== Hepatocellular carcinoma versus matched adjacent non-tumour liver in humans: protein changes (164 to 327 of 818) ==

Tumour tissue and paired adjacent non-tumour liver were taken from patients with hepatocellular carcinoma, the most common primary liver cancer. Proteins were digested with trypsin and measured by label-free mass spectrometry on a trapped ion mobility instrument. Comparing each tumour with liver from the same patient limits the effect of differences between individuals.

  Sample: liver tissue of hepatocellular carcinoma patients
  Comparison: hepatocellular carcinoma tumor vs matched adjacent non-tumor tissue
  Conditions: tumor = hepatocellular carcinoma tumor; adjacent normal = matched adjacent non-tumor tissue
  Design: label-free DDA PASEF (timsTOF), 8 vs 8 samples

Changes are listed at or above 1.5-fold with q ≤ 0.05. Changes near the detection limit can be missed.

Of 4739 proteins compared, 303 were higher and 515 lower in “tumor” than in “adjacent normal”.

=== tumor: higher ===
RTN1 (Reticulon-1): 2.7×, q=0.04; SERPINF1 (Pigment epithelium-derived factor): 2.7×, q=0.04; CRTAP (Cartilage-associated protein): 2.7×, q=0.008; MRPL12 (Large ribosomal subunit protein bL12m): 2.7×, q=0.003; SERPINA7 (Thyroxine-binding globulin): 2.7×, q=0.03; DNAJC1 (DnaJ homolog subfamily C member 1): 2.7×, q=0.006; IKBIP (Inhibitor of nuclear factor kappa-B kinase-interacting protein): 2.7×, q=0.01; BCCIP (BRCA2 and CDKN1A-interacting protein): 2.7×, q=0.005; CPM (Carboxypeptidase M): 2.7×, q=0.05; NAP1L1 (Nucleosome assembly protein 1-like 1): 2.7×, q=0.02; B3GAT3 (Galactosylgalactosylxylosylprotein 3-beta-glucuronosyltransferase 3): 2.7×, q=0.01; PAAF1 (Proteasomal ATPase-associated factor 1): 2.6×, q=0.05; PXDN (Peroxidasin homolog): 2.6×, q=0.05; TOMM40L (Mitochondrial import receptor subunit TOM40B): 2.6×, q=0.02; PSME3 (Proteasome activator complex subunit 3): 2.6×, q=0.006; LBP (Lipopolysaccharide-binding protein): 2.6×, q=0.03; NCSTN (Nicastrin): 2.6×, q=0.007; P3H1 (Prolyl 3-hydroxylase 1): 2.6×, q=0.004; DUT (Deoxyuridine 5'-triphosphate nucleotidohydrolase, mitochondrial): 2.6×, q=0.004; NDUFAF4 (NADH dehydrogenase [ubiquinone] 1 alpha subcomplex assembly factor 4): 2.5×, q=0.01.
FUS (RNA-binding protein FUS): 2.5×, q=0.01; MRPS2 (Small ribosomal subunit protein uS2m): 2.5×, q=0.02; TMEM263 (Transmembrane protein 263): 2.5×, q=0.03; NUP43 (Nucleoporin Nup43): 2.5×, q=0.005; THOC1 (THO complex subunit 1): 2.5×, q=0.03; PLIN2 (Perilipin-2): 2.5×, q=0.04; TBC1D13 (TBC1 domain family member 13): 2.5×, q=0.02; GNS (N-acetylglucosamine-6-sulfatase): 2.5×, q=0.01; TTC39C (Tetratricopeptide repeat protein 39C): 2.4×, q=0.04; SCAMP2 (Secretory carrier-associated membrane protein 2): 2.4×, q=0.01; RBM3 (RNA-binding protein 3): 2.4×, q=0.02; HDGFL2 (Hepatoma-derived growth factor-related protein 2): 2.4×, q=0.01; PAPOLA (Poly(A) polymerase alpha): 2.4×, q=0.05; NASP (Nuclear autoantigenic sperm protein): 2.4×, q=0.04; RECQL (ATP-dependent DNA helicase Q1): 2.4×, q=0.03; ABHD12 (Lysophosphatidylserine lipase ABHD12): 2.4×, q=0.02; GPKOW (G-patch domain and KOW motifs-containing protein): 2.4×, q=0.05; BANF1 (Barrier-to-autointegration factor): 2.3×, q=0.02; NT5C3A (Cytosolic 5'-nucleotidase 3A): 2.3×, q=0.03; MBOAT7 (Membrane-bound acylglycerophosphatidylinositol O-acyltransferase MBOAT7): 2.3×, q=0.04.
KDM1A (Lysine-specific histone demethylase 1A): 2.3×, q=0.03; SSBP1 (Single-stranded DNA-binding protein, mitochondrial): 2.3×, q=0.01; UBAP2L (Ubiquitin-associated protein 2-like): 2.3×, q=0.04; CD2AP (CD2-associated protein): 2.3×, q=0.02; DBR1 (Lariat debranching enzyme): 2.3×, q=0.03; PPM1G (Protein phosphatase 1G): 2.3×, q=0.03; BOLA2 (BolA-like protein 2): 2.3×, q=0.04; NARS1 (Asparagine--tRNA ligase, cytoplasmic): 2.3×, q=0.007; SPNS1 (Protein spinster homolog 1): 2.2×, q=0.01; CNOT10 (CCR4-NOT transcription complex subunit 10): 2.2×, q=0.02; PDCD5 (Programmed cell death protein 5): 2.2×, q=0.01; PLOD1 (Procollagen-lysine,2-oxoglutarate 5-dioxygenase 1): 2.2×, q=0.009; SSRP1 (FACT complex subunit SSRP1): 2.2×, q=0.02; ACOT7 (Cytosolic acyl coenzyme A thioester hydrolase): 2.2×, q=0.03; SYPL1 (Synaptophysin-like protein 1): 2.2×, q=0.01; COPS7B (COP9 signalosome complex subunit 7b): 2.2×, q=0.04; FABP4 (Fatty acid-binding protein, adipocyte): 2.2×, q=0.04; TXNL4A (Thioredoxin-like protein 4A): 2.2×, q=0.02; C2 (Complement C2): 2.2×, q=0.008; ACLY (ATP-citrate synthase): 2.2×, q=0.004.
LARP1 (La-related protein 1): 2.2×, q=0.03; PPM1B (Protein phosphatase 1B): 2.2×, q=0.007; RPL29 (Large ribosomal subunit protein eL29): 2.1×, q=0.01; RHEB (GTP-binding protein Rheb): 2.1×, q=0.03; RCC2 (Protein RCC2): 2.1×, q=0.04; CD63 (CD63 antigen): 2.1×, q=0.05; CEMIP2 (Cell surface hyaluronidase CEMIP2): 2.1×, q=0.05; SERBP1 (SERPINE1 mRNA-binding protein 1): 2.1×, q=0.009; HSPA14 (Heat shock 70 kDa protein 14): 2.1×, q=0.04; MRPL48 (Large ribosomal subunit protein mL48): 2.1×, q=0.03; PECAM1 (Platelet endothelial cell adhesion molecule): 2.1×, q=0.03; CHORDC1 (Cysteine and histidine-rich domain-containing protein 1): 2.1×, q=0.03; FAM3C (Protein FAM3C): 2.1×, q=0.04; NUDCD3 (NudC domain-containing protein 3): 2.1×, q=0.03; TMTC3 (Protein O-mannosyl-transferase TMTC3): 2.1×, q=0.01; SUB1 (Activated RNA polymerase II transcriptional coactivator p15): 2.1×, q=0.01; YTHDF2 (YTH domain-containing family protein 2): 2.1×, q=0.02; DARS2 (Aspartate--tRNA ligase, mitochondrial): 2.1×, q=0.02; ELAVL1 (ELAV-like protein 1): 2.1×, q=0.005; PARP1 (Poly [ADP-ribose] polymerase 1): 2.1×, q=0.02.
ME2 (NAD-dependent malic enzyme, mitochondrial): 2×, q=0.04; SDCBP (Syntenin-1): 2×, q=0.02.

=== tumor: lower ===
PC (Pyruvate carboxylase, mitochondrial): 6.1×, q=0.006; MTHFD1 (C-1-tetrahydrofolate synthase, cytoplasmic): 5.9×, q=0.004; SULT1E1 (Sulfotransferase 1E1): 5.8×, q=0.03; PLIN4 (Perilipin-4): 5.8×, q=0.02; PHYKPL (5-phosphohydroxy-L-lysine phospho-lyase): 5.8×, q=0.003; UGT1A4 (UDP-glucuronosyltransferase 1A4): 5.7×, q=0.04; AFMID (Kynurenine formamidase): 5.6×, q=0.005; AKR1D1 (Aldo-keto reductase family 1 member D1): 5.5×, q=0.01; CYP4F2 (Cytochrome P450 4F2): 5.5×, q=0.004; HAO2 (2-Hydroxyacid oxidase 2): 5.4×, q=0.01; CYP3A4 (Cytochrome P450 3A4): 5.4×, q=0.01; CBSL (Cystathionine beta-synthase-like protein): 5.4×, q=0.01; ABCC6 (ATP-binding cassette sub-family C member 6): 5.4×, q=0.005; ACOX2 (Peroxisomal acyl-coenzyme A oxidase 2): 5.2×, q=0.002; CTH (Cystathionine gamma-lyase): 5.2×, q=0.006; SEC14L2 (SEC14-like protein 2): 5.2×, q=0.01; MAT1A (S-adenosylmethionine synthase isoform type-1): 5.1×, q=0.002; AGL (Glycogen debranching enzyme): 5.1×, q=0.008; PRODH2 (Hydroxyproline dehydrogenase): 5.1×, q=0.04; CYP2D6 (Cytochrome P450 2D6): 5.1×, q=0.008; BHMT (Betaine--homocysteine S-methyltransferase 1): 5.1×, q=0.005; PHKB (Phosphorylase b kinase regulatory subunit beta): 5×, q=0.004; ACAA2 (3-ketoacyl-CoA thiolase, mitochondrial): 5×, q=0.004.
PBLD (Phenazine biosynthesis-like domain-containing protein): 5×, q=0.02; SLC27A2 (Long-chain fatty acid transport protein 2): 5×, q=0.01; SULT1B1 (Sulfotransferase 1B1): 5×, q=0.03; GSTM4 (Glutathione S-transferase Mu 4): 4.9×, q=0.03; ACSL5 (Long-chain-fatty-acid--CoA ligase 5): 4.9×, q=0.01; ALDH1L1 (Cytosolic 10-formyltetrahydrofolate dehydrogenase): 4.9×, q=0.01; MT-ATP6 (ATP synthase F(0) complex subunit a): 4.9×, q=0.05; PON3 (Serum paraoxonase/lactonase 3): 4.8×, q=0.01; SUOX (Sulfite oxidase, mitochondrial): 4.8×, q=0.004; PYGL (Glycogen phosphorylase, liver form): 4.8×, q=0.004; ASS1 (Argininosuccinate synthase): 4.7×, q=0.009; EPM2A (Laforin): 4.7×, q=0.03; IYD (Iodotyrosine deiodinase 1): 4.7×, q=0.01; HAAO (3-hydroxyanthranilate 3,4-dioxygenase): 4.7×, q=0.003; GRHPR (Glyoxylate reductase/hydroxypyruvate reductase): 4.7×, q=0.003; DCXR (L-xylulose reductase): 4.6×, q=0.005; GSTT1 (Glutathione S-transferase theta-1): 4.6×, q=0.02; SLC25A15 (Mitochondrial ornithine transporter 1): 4.6×, q=0.009; HSD17B8 ((3R)-3-hydroxyacyl-CoA dehydrogenase): 4.5×, q=0.006; THNSL1 (Threonine synthase-like 1): 4.5×, q=0.006; GPD1 (Glycerol-3-phosphate dehydrogenase [NAD(+)], cytoplasmic): 4.5×, q=0.01; ACADSB (Short/branched chain specific acyl-CoA dehydrogenase, mitochondrial): 4.4×, q=0.007; ABAT (4-aminobutyrate aminotransferase, mitochondrial): 4.4×, q=0.007.
XDH (Xanthine dehydrogenase/oxidase): 4.4×, q=0.01; DHRS1 (Dehydrogenase/reductase SDR family member 1): 4.4×, q=0.01; TAT (Tyrosine aminotransferase): 4.4×, q=0.005; GLDC (Glycine dehydrogenase (decarboxylating), mitochondrial): 4.4×, q=0.004; CPS1 (Carbamoyl-phosphate synthase [ammonia], mitochondrial): 4.3×, q=0.01; MBL2 (Mannose-binding protein C): 4.3×, q=0.004; GLYATL1 (Glycine N-acyltransferase-like protein 1): 4.3×, q=0.02; PHGDH (D-3-phosphoglycerate dehydrogenase): 4.3×, q=0.004; UGT2B7 (UDP-glucuronosyltransferase 2B7): 4.3×, q=0.004; SPTA1 (Spectrin alpha chain, erythrocytic 1): 4.2×, q=0.04; ALDH6A1 (Methylmalonate-semialdehyde/malonate-semialdehyde dehydrogenase [acylating], mitochondrial): 4.1×, q=0.005; MMUT (Methylmalonyl-CoA mutase, mitochondrial): 4.1×, q=0.009; RMDN2 (Regulator of microtubule dynamics protein 2): 4.1×, q=0.01; TTPA (Alpha-tocopherol transfer protein): 4.1×, q=0.01; GSTA2 (Glutathione S-transferase A2): 4.1×, q=0.02; ALDH1B1 (Aldehyde dehydrogenase X, mitochondrial): 4.1×, q=0.004; BHMT2 (S-methylmethionine--homocysteine S-methyltransferase BHMT2): 4×, q=0.01; PTGR3 (Prostaglandin reductase 3): 4×, q=0.01; RGN (Regucalcin): 4×, q=0.003; NDRG2 (Protein NDRG2): 4×, q=0.02; ABCB11 (Bile salt export pump): 4×, q=0.01; CBR4 (3-oxoacyl-[acyl-carrier-protein] reductase): 3.9×, q=0.008; ACMSD (2-amino-3-carboxymuconate-6-semialdehyde decarboxylase): 3.8×, q=0.04.
PCCA (Propionyl-CoA carboxylase alpha chain, mitochondrial): 3.8×, q=0.01; ACSL1 (Long-chain-fatty-acid--CoA ligase 1): 3.8×, q=0.006; TINAGL1 (Tubulointerstitial nephritis antigen-like): 3.8×, q=0.03; ADHFE1 (Hydroxyacid-oxoacid transhydrogenase, mitochondrial): 3.8×, q=0.02; H1-0 (Histone H1.0): 3.8×, q=0.03; LDHD (Probable D-lactate dehydrogenase, mitochondrial): 3.7×, q=0.01; STBD1 (Starch-binding domain-containing protein 1): 3.7×, q=0.004; DMD (Dystrophin): 3.7×, q=0.01; ACSS2 (Acetyl-coenzyme A synthetase, cytoplasmic): 3.7×, q=0.05; FMO5 (Flavin-containing monooxygenase 5): 3.7×, q=0.01; ARMCX3 (Armadillo repeat-containing X-linked protein 3): 3.7×, q=0.03; IDNK (Probable gluconokinase): 3.7×, q=0.05; SCP2 (Sterol carrier protein 2): 3.6×, q=0.004.